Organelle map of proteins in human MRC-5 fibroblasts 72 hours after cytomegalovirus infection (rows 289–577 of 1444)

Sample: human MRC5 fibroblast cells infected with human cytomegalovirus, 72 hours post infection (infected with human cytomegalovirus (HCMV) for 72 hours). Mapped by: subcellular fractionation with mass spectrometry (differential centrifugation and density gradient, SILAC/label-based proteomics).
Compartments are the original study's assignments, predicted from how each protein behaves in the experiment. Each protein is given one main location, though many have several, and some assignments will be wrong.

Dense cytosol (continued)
PPP3CB (Serine/threonine-protein phosphatase 2B catalytic subunit beta isoform) [P16298]; PRKRA (Interferon-inducible double-stranded RNA-dependent protein kinase activator A) [O75569]; PRMT1 (Protein arginine N-methyltransferase 1) [Q99873]; PSMC1 (26S proteasome regulatory subunit 4) [P62191]; PSMC2 (26S proteasome regulatory subunit 7) [P35998]; PSMC3 (26S proteasome regulatory subunit 6A) [P17980]; PSMC4 (26S proteasome regulatory subunit 6B) [P43686]; PSMC5 (26S proteasome regulatory subunit 8) [P62195]; PSMC6 (26S proteasome regulatory subunit 10B) [P62333]; PSMD1 (26S proteasome non-ATPase regulatory subunit 1) [Q99460]; PSMD11 (26S proteasome non-ATPase regulatory subunit 11) [O00231]; PSMD12 (26S proteasome non-ATPase regulatory subunit 12) [O00232]; PSMD13 (26S proteasome non-ATPase regulatory subunit 13) [Q9UNM6]; PSMD14 (26S proteasome non-ATPase regulatory subunit 14) [O00487]; PSMD2 (26S proteasome non-ATPase regulatory subunit 2) [Q13200]; PSMD6 (26S proteasome non-ATPase regulatory subunit 6) [Q15008]; PSMD8 (26S proteasome non-ATPase regulatory subunit 8) [P48556]; PTGES3 (Prostaglandin E synthase 3) [Q15185]; PYGB (Glycogen phosphorylase, brain form) [P11216]; RAB3GAP2 (Rab3 GTPase-activating protein non-catalytic subunit) [Q9H2M9]; RACK1 (Small ribosomal subunit protein RACK1) [P63244]; RAN (GTP-binding nuclear protein Ran) [P62826]; RAP1GDS1 (Rap1 GTPase-GDP dissociation stimulator 1) [P52306]; RARS1 (Arginine--tRNA ligase, cytoplasmic) [P54136]; RHEB (GTP-binding protein Rheb) [Q15382]; RIGI (Antiviral innate immune response receptor RIG-I) [O95786].
RNH1 (Ribonuclease inhibitor) [P13489]; RPL11 (Large ribosomal subunit protein uL5) [P62913]; RPL23 (Large ribosomal subunit protein uL14) [P62829]; RPL27A (Large ribosomal subunit protein uL15) [P46776]; RPL28 (Large ribosomal subunit protein eL28) [P46779]; RPL35 (Large ribosomal subunit protein uL29) [P42766]; RPL38 (Large ribosomal subunit protein eL38) [P63173]; RPS11 (Small ribosomal subunit protein uS17) [P62280]; RPS12 (Small ribosomal subunit protein eS12) [P25398]; RPS13 (Small ribosomal subunit protein uS15) [P62277]; RPS14 (Small ribosomal subunit protein uS11) [P62263]; RPS2 (Small ribosomal subunit protein uS5) [P15880]; RPS20 (Small ribosomal subunit protein uS10) [P60866]; RPS24 (Small ribosomal subunit protein eS24) [P62847]; RPS25 (Small ribosomal subunit protein eS25) [P62851]; RPS3A (Small ribosomal subunit protein eS1) [P61247]; RPS5 (Small ribosomal subunit protein uS7) [P46782]; RPS6 (Small ribosomal subunit protein eS6) [P62753]; RPS7 (Small ribosomal subunit protein eS7) [P62081]; RPS8 (Small ribosomal subunit protein eS8) [P62241]; RPS9 (Small ribosomal subunit protein uS4) [P46781]; RPSA (Small ribosomal subunit protein uS2) [P08865]; RUVBL1 (RuvB-like 1) [Q9Y265]; RUVBL2 (RuvB-like 2) [Q9Y230]; SAR1A (Small COPII coat GTPase SAR1A) [Q9NR31]; SAR1B (Small COPII coat GTPase SAR1B) [Q9Y6B6].
SCRN1 (Secernin-1) [Q12765]; SEC13 (Protein SEC13 homolog) [P55735]; SEC23A (Protein transport protein Sec23A) [Q15436]; SEC31A (Protein transport protein Sec31A) [O94979]; SND1 (Staphylococcal nuclease domain-containing protein 1) [Q7KZF4]; SNX1 (Sorting nexin-1) [Q13596]: UniProt gives endosome membrane and Golgi; SNX3 (Sorting nexin-3) [O60493]; SNX6 (Sorting nexin-6) [Q9UNH7]; SRI (Sorcin) [P30626]; SRM (Spermidine synthase) [P19623]; SRP54 (Signal recognition particle subunit SRP54) [P61011]; SRP68 (Signal recognition particle subunit SRP68) [Q9UHB9]; SRP72 (Signal recognition particle subunit SRP72) [O76094]; SRSF7 (Serine/arginine-rich splicing factor 7) [Q16629]; STAT1 (Signal transducer and activator of transcription 1-alpha/beta) [P42224]; STK10 (Serine/threonine-protein kinase 10) [O94804]: UniProt gives cell membrane; SUN1 (SUN domain-containing protein 1) [O94901]: UniProt gives nucleus; SYNCRIP (Heterogeneous nuclear ribonucleoprotein Q) [O60506]; TGFB1I1 (Transforming growth factor beta-1-induced transcript 1 protein) [O43294]; TGM2 (Protein-glutamine gamma-glutamyltransferase 2) [P21980]; TK1 (Thymidine kinase, cytosolic) [P04183]; TLN2 (Talin-2) [Q9Y4G6]; TRAPPC5 (Trafficking protein particle complex subunit 5) [Q8IUR0]: UniProt gives Golgi and endoplasmic reticulum; TUBB (Tubulin beta chain) [P07437]; TUBB3 (Tubulin beta-3 chain) [Q13509]; TUBB4B (Tubulin beta-4B chain) [P68371].
TUBB6 (Tubulin beta-6 chain) [Q9BUF5]; UACA (Uveal autoantigen with coiled-coil domains and ankyrin repeats) [Q9BZF9]; UBA1 (Ubiquitin-like modifier-activating enzyme 1) [P22314]; UBE2D3 (Ubiquitin-conjugating enzyme E2 D3) [P61077]: UniProt gives cell membrane and endosome membrane; UBR4 (E3 ubiquitin-protein ligase UBR4) [Q5T4S7]; UGDH (UDP-glucose 6-dehydrogenase) [O60701]; UNC45A (Protein unc-45 homolog A) [Q9H3U1]; UPF1 (Regulator of nonsense transcripts 1) [Q92900]; USO1 (General vesicular transport factor p115) [O60763]; USP9X (Ubiquitin carboxyl-terminal hydrolase 9X) [Q93008]; VARS1 (Valine--tRNA ligase) [P26640]; VPS35 (Vacuolar protein sorting-associated protein 35) [Q96QK1]; XPO1 (Exportin-1) [O14980]; ZC3HAV1 (Zinc finger CCCH-type antiviral protein 1) [Q7Z2W4].

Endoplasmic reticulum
ABHD12 (Lysophosphatidylserine lipase ABHD12) [Q8N2K0]; ACSL3 (Fatty acid CoA ligase Acsl3) [O95573]; ADAM10 (Disintegrin and metalloproteinase domain-containing protein 10) [O14672]: UniProt gives cell membrane and Golgi; ADPGK (ADP-dependent glucokinase) [Q9BRR6]: UniProt gives secreted; AEBP1 (Adipocyte enhancer-binding protein 1) [Q8IUX7]: UniProt gives secreted and cytoplasm; AGPAT1 (1-acyl-sn-glycerol-3-phosphate acyltransferase alpha) [Q99943]; AGPAT3 (1-acyl-sn-glycerol-3-phosphate acyltransferase gamma) [Q9NRZ7]; ALDH3A2 (Aldehyde dehydrogenase family 3 member A2) [P51648]; ALG1 (Chitobiosyldiphosphodolichol beta-mannosyltransferase) [Q9BT22]; ALG5 (Dolichyl-phosphate beta-glucosyltransferase) [Q9Y673]; ANO10 (Anoctamin-10) [Q9NW15]: UniProt gives cell membrane; AP2A1 (AP-2 complex subunit alpha-1) [O95782]: UniProt gives cell membrane and membrane; AP2M1 (AP-2 complex subunit mu) [Q96CW1]: UniProt gives cell membrane and membrane; APMAP (Adipocyte plasma membrane-associated protein) [Q9HDC9]; APP (Amyloid-beta precursor protein) [P05067]; ARL6IP1 (ADP-ribosylation factor-like protein 6-interacting protein 1) [Q15041]; ARL8A (ADP-ribosylation factor-like protein 8A) [Q96BM9]: UniProt gives late endosome membrane and lysosome; ARL8B (ADP-ribosylation factor-like protein 8B) [Q9NVJ2]: UniProt gives late endosome membrane and lysosome; ASPH (Aspartyl/asparaginyl beta-hydroxylase) [Q12797]; ATL1 (Atlastin-1) [Q8WXF7]; ATL2 (Atlastin-2) [Q8NHH9]; ATL3 (Atlastin-3) [Q6DD88]; ATP13A1 (Endoplasmic reticulum transmembrane helix translocase) [Q9HD20]; ATP6AP1 (V-type proton ATPase subunit S1) [Q15904]; ATP6AP2 (Renin receptor) [O75787]; ATP6V0A1 (V-type proton ATPase 116 kDa subunit a 1) [Q93050]: UniProt gives cytoplasmic vesicle and clathrin-coated vesicle membrane; ATP6V0D1 (V-type proton ATPase subunit d 1) [P61421].
ATP6V1F (V-type proton ATPase subunit F) [Q16864]: UniProt gives cytoplasmic vesicle and secretory vesicle; AUP1 (Lipid droplet-regulating VLDL assembly factor AUP1) [Q9Y679]; BCAP29 (B-cell receptor-associated protein 29) [Q9UHQ4]; BCAP31 (B-cell receptor-associated protein 31) [P51572]; CALR (Calreticulin) [P27797]; CALU (Calumenin) [O43852]; CANX (Calnexin) [P27824]; CAV2 (Caveolin-2) [P51636]: UniProt gives nucleus and cytoplasm; CCDC134 (Coiled-coil domain-containing protein 134) [Q9H6E4]; CCZ1 (Vacuolar fusion protein CCZ1 homolog) [P86791]: UniProt gives lysosome; CD63 (CD63 antigen) [P08962]: UniProt gives cell membrane and lysosome; CD82 (CD82 antigen) [P27701]: UniProt gives cell membrane and cytoplasmic vesicle; CERS2 (Ceramide synthase 2) [Q96G23]; CHID1 (Chitinase domain-containing protein 1) [Q9BWS9]: UniProt gives secreted and lysosome; CHMP1A (Charged multivesicular body protein 1a) [Q9HD42]: UniProt gives cytoplasm and endosome membrane; CHMP2B (Charged multivesicular body protein 2b) [Q9UQN3]: UniProt gives cytoplasm and cytosol; CHPF (Chondroitin sulfate synthase 2) [Q8IZ52]: UniProt gives Golgi and cytoplasm; CISD2 (CDGSH iron-sulfur domain-containing protein 2) [Q8N5K1]; CLCN7 (H(+)/Cl(-) exchange transporter 7) [P51798]: UniProt gives lysosome; CLPTM1 (Putative lipid scramblase CLPTM1) [O96005]; CNPY2 (Protein canopy homolog 2) [Q9Y2B0]; CNPY3 (Protein canopy homolog 3) [Q9BT09]; COL4A2 (Collagen alpha-2(IV) chain) [P08572]: UniProt gives secreted and extracellular space; COL6A1 (Collagen alpha-1(VI) chain) [P12109]: UniProt gives secreted and extracellular space; COL6A2 (Collagen alpha-2(VI) chain) [P12110]: UniProt gives secreted and extracellular space; COLGALT1 (Procollagen galactosyltransferase 1) [Q8NBJ5]; COMT (Catechol O-methyltransferase) [P21964]: UniProt gives cytoplasm and cell membrane.
CRELD1 (Protein disulfide isomerase CRELD1) [Q96HD1]; CRTAP (Cartilage-associated protein) [O75718]: UniProt gives secreted and extracellular space; CST3 (Cystatin-C) [P01034]: UniProt gives secreted; CTHRC1 (Collagen triple helix repeat-containing protein 1) [Q96CG8]: UniProt gives secreted and extracellular space; CYB5A (Cytochrome b5) [P00167]; CYP2S1 (Cytochrome P450 2S1) [Q96SQ9]; CYP2U1 (Cytochrome P450 2U1) [Q7Z449]; CYP51A1 (Lanosterol 14-alpha demethylase) [Q16850]; DAD1 (Dolichyl-diphosphooligosaccharide--protein glycosyltransferase subunit DAD1) [P61803]; DDOST (Dolichyl-diphosphooligosaccharide--protein glycosyltransferase 48 kDa subunit) [P39656]; DEGS1 (Sphingolipid delta(4)-desaturase DES1) [O15121]; DHCR24 (Delta(24)-sterol reductase) [Q15392]; DHCR7 (7-dehydrocholesterol reductase) [Q9UBM7]; DHRS7 (Dehydrogenase/reductase SDR family member 7) [Q9Y394]; DNAJB11 (DnaJ homolog subfamily B member 11) [Q9UBS4]; DNAJB12 (DnaJ homolog subfamily B member 12) [Q9NXW2]; DNAJC10 (DnaJ homolog subfamily C member 10) [Q8IXB1]; DNAJC3 (DnaJ homolog subfamily C member 3) [Q13217]; DPM1 (Dolichol-phosphate mannosyltransferase subunit 1) [O60762]; DPM3 (Dolichol-phosphate mannosyltransferase subunit 3) [Q9P2X0]; ECM1 (Extracellular matrix protein 1) [Q16610]: UniProt gives secreted and extracellular space; EDEM3 (ER degradation-enhancing alpha-mannosidase-like protein 3) [Q9BZQ6]; EI24 (Etoposide-induced protein 2.4 homolog) [O14681]; EMC1 (ER membrane protein complex subunit 1) [Q8N766]; EMC10 (ER membrane protein complex subunit 10) [Q5UCC4]; EMC2 (ER membrane protein complex subunit 2) [Q15006]; EMC3 (ER membrane protein complex subunit 3) [Q9P0I2].
EMC6 (ER membrane protein complex subunit 6) [Q9BV81]; EMC8 (ER membrane protein complex subunit 8) [O43402]; EPHX1 (Epoxide hydrolase 1) [P07099]; ERAP1 (Endoplasmic reticulum aminopeptidase 1) [Q9NZ08]; ERGIC1 (Endoplasmic reticulum-Golgi intermediate compartment protein 1) [Q969X5]; ERGIC2 (Endoplasmic reticulum-Golgi intermediate compartment protein 2) [Q96RQ1]; ERLEC1 (Endoplasmic reticulum lectin 1) [Q96DZ1]; ERLIN1 (Erlin-1) [O75477]; ERLIN2 (Erlin-2) [O94905]; ERMP1 (Endoplasmic reticulum metallopeptidase 1) [Q7Z2K6]; ERO1A (ERO1-like protein alpha) [Q96HE7]; ERP29 (Endoplasmic reticulum resident protein 29) [P30040]; ERP44 (Endoplasmic reticulum resident protein 44) [Q9BS26]; ESYT1 (Extended synaptotagmin-1) [Q9BSJ8]; ESYT2 (Extended synaptotagmin-2) [A0FGR8]; FAF2 (FAS-associated factor 2) [Q96CS3]; FDFT1 (Squalene synthase) [P37268]; FKBP10 (Peptidyl-prolyl cis-trans isomerase FKBP10) [Q96AY3]; FKBP14 (Peptidyl-prolyl cis-trans isomerase FKBP14) [Q9NWM8]; FKBP1A (Peptidyl-prolyl cis-trans isomerase FKBP1A) [P62942]; FKBP7 (Peptidyl-prolyl cis-trans isomerase FKBP7) [Q9Y680]; FKBP9 (Peptidyl-prolyl cis-trans isomerase FKBP9) [O95302]; FN1 (Fibronectin) [P02751]: UniProt gives secreted and extracellular space; FNDC3A (Fibronectin type-III domain-containing protein 3A) [Q9Y2H6]: UniProt gives Golgi; FTH1 (Ferritin heavy chain) [P02794]: UniProt gives cytoplasm and lysosome; FTL (Ferritin light chain) [P02792]: UniProt gives cytoplasmic vesicle and autophagosome; GALNT7 (N-acetylgalactosaminyltransferase 7) [Q86SF2]: UniProt gives Golgi.
GANAB (Neutral alpha-glucosidase AB) [Q14697]; GGCX (Vitamin K-dependent gamma-carboxylase) [P38435]; GOSR2 (Golgi SNAP receptor complex member 2) [O14653]; GPAA1 (GPI-anchor transamidase component GPAA1) [O43292]; GPC1 (Glypican-1) [P35052]: UniProt gives cell membrane and endosome; GPR89B (Golgi pH regulator B) [P0CG08]: UniProt gives Golgi; GPX7 (Glutathione peroxidase 7) [Q96SL4]: UniProt gives secreted; GULP1 (PTB domain-containing engulfment adapter protein 1) [Q9UBP9]: UniProt gives cytoplasm; H6PD (GDH/6PGL endoplasmic bifunctional protein) [O95479]; HACD2 (Very-long-chain (3R)-3-hydroxyacyl-CoA dehydratase 2) [Q6Y1H2]; HACD3 (Very-long-chain (3R)-3-hydroxyacyl-CoA dehydratase 3) [Q9P035]; HLA-C (HLA class I histocompatibility antigen, C alpha chain) [P10321]; HLA-E (HLA class I histocompatibility antigen, alpha chain E) [P13747]: UniProt gives cell membrane and Golgi; HM13 (Signal peptide peptidase) [Q8TCT9]; HSD17B11 (Estradiol 17-beta-dehydrogenase 11) [Q8NBQ5]; HSD17B12 (Very-long-chain 3-oxoacyl-CoA reductase) [Q53GQ0]; HSP90B1 (Endoplasmin) [P14625]; HSPA13 (Heat shock 70 kDa protein 13) [P48723]; HSPA5 (Endoplasmic reticulum chaperone BiP) [P11021]; HSPA6 (Heat shock 70 kDa protein 6) [P17066]; HSPG2 (Basement membrane-specific heparan sulfate proteoglycan core protein) [P98160]: UniProt gives secreted and extracellular space; HYOU1 (Hypoxia up-regulated protein 1) [Q9Y4L1]; IGFBP4 (Insulin-like growth factor-binding protein 4) [P22692]: UniProt gives secreted; ILVBL (2-hydroxyacyl-CoA lyase 2) [A1L0T0]; ITFG1 (T-cell immunomodulatory protein) [Q8TB96]: UniProt gives secreted and membrane; ITPR3 (Inositol 1,4,5-trisphosphate-gated calcium channel ITPR3) [Q14573]; KDELR1 (ER lumen protein-retaining receptor 1) [P24390].
KDSR (3-ketodihydrosphingosine reductase) [Q06136]; LAMB1 (Laminin subunit beta-1) [P07942]: UniProt gives secreted and extracellular space; LAMC1 (Laminin subunit gamma-1) [P11047]: UniProt gives secreted and extracellular space; LAMP1 (Lysosome-associated membrane glycoprotein 1) [P11279]: UniProt gives lysosome and endosome membrane; LCLAT1 (Lysocardiolipin acyltransferase 1) [Q6UWP7]; LEMD2 (LEM domain-containing protein 2) [Q8NC56]: UniProt gives nucleus and cytoplasm; LMAN1 (Protein ERGIC-53) [P49257]; LMAN2 (Vesicular integral-membrane protein VIP36) [Q12907]; LMF2 (Lipase maturation factor 2) [Q9BU23]; LMNA (Prelamin-A/C) [P02545]: UniProt gives nucleus and nucleoplasm; LNPK (Endoplasmic reticulum junction formation protein lunapark) [Q9C0E8]; LPCAT1 (Lysophosphatidylcholine acyltransferase 1) [Q8NF37]; LRP1 (Prolow-density lipoprotein receptor-related protein 1) [Q07954]: UniProt gives cell membrane and membrane; LRPAP1 (Alpha-2-macroglobulin receptor-associated protein) [P30533]; LRRC8A (Volume-regulated anion channel subunit LRRC8A) [Q8IWT6]: UniProt gives cell membrane and lysosome; LRRC8C (Volume-regulated anion channel subunit LRRC8C) [Q8TDW0]; LSS (Lanosterol synthase) [P48449]; MAGT1 (Dolichyl-diphosphooligosaccharide--protein glycosyltransferase subunit MAGT1) [Q9H0U3]; MAN1B1 (Endoplasmic reticulum mannosyl-oligosaccharide 1,2-alpha-mannosidase) [Q9UKM7]; MANF (Mesencephalic astrocyte-derived neurotrophic factor) [P55145]; MBOAT7 (Membrane-bound acylglycerophosphatidylinositol O-acyltransferase MBOAT7) [Q96N66]; MDH1 (Malate dehydrogenase, cytoplasmic) [P40925]: UniProt gives cytoplasm and cytosol; MESD (LRP chaperone MESD) [Q14696]; MFSD10 (Major facilitator superfamily domain-containing protein 10) [Q14728]: UniProt gives nucleus and cell membrane; MGRN1 (E3 ubiquitin-protein ligase MGRN1) [O60291]: UniProt gives early endosome and cytoplasm; MGST2 (Microsomal glutathione S-transferase 2) [Q99735]; MIA3 (Transport and Golgi organization protein 1 homolog) [Q5JRA6].
MICA (MHC class I polypeptide-related sequence A) [Q29983]: UniProt gives cell membrane and cytoplasm; MINPP1 (Multiple inositol polyphosphate phosphatase 1) [Q9UNW1]; MLEC (Malectin) [Q14165]; MOGS (Mannosyl-oligosaccharide glucosidase) [Q13724]; MTDH (Protein LYRIC) [Q86UE4]; MXRA8 (Matrix remodeling-associated protein 8) [Q9BRK3]: UniProt gives cell membrane and cell junction; MYDGF (Myeloid-derived growth factor) [Q969H8]; MYL1 (Myosin light chain 1/3, skeletal muscle isoform) [P05976]; NCEH1 (Neutral cholesterol ester hydrolase 1) [Q6PIU2]; NCLN (BOS complex subunit NCLN) [Q969V3]; NCSTN (Nicastrin) [Q92542]; NENF (Neudesin) [Q9UMX5]; NPC1 (NPC intracellular cholesterol transporter 1) [O15118]: UniProt gives late endosome membrane and lysosome; NSDHL (Sterol-4-alpha-carboxylate 3-dehydrogenase, decarboxylating) [Q15738]; NUCB2 (Nucleobindin-2) [P80303]; OAS2 (2'-5'-oligoadenylate synthase 2) [P29728]: UniProt gives cytoplasm and perinuclear region; ODR4 (Protein odr-4 homolog) [Q5SWX8]; ORMDL1 (ORM1-like protein 1) [Q9P0S3]; OSTC (Oligosaccharyltransferase complex subunit OSTC) [Q9NRP0]; P3H1 (Prolyl 3-hydroxylase 1) [Q32P28]; P3H2 (Prolyl 3-hydroxylase 2) [Q8IVL5]; P3H3 (Prolyl 3-hydroxylase 3) [Q8IVL6]; P3H4 (Endoplasmic reticulum protein SC65) [Q92791]; P4HA1 (Prolyl 4-hydroxylase subunit alpha-1) [P13674]; P4HA2 (Prolyl 4-hydroxylase subunit alpha-2) [O15460]; P4HB (Protein disulfide-isomerase) [P07237]; PBXIP1 (Pre-B-cell leukemia transcription factor-interacting protein 1) [Q96AQ6]: UniProt gives cytoplasm and cytoskeleton.
PDIA3 (Protein disulfide-isomerase A3) [P30101]; PDIA4 (Protein disulfide-isomerase A4) [P13667]; PDIA5 (Protein disulfide-isomerase A5) [Q14554]; PDIA6 (Protein disulfide-isomerase A6) [Q15084]; PGRMC1 (Membrane-associated progesterone receptor component 1) [O00264]; PGRMC2 (Membrane-associated progesterone receptor component 2) [O15173]; PI4K2A (Phosphatidylinositol 4-kinase type 2-alpha) [Q9BTU6]: UniProt gives Golgi and membrane raft; PIEZO1 (Piezo-type mechanosensitive ion channel component 1) [Q92508].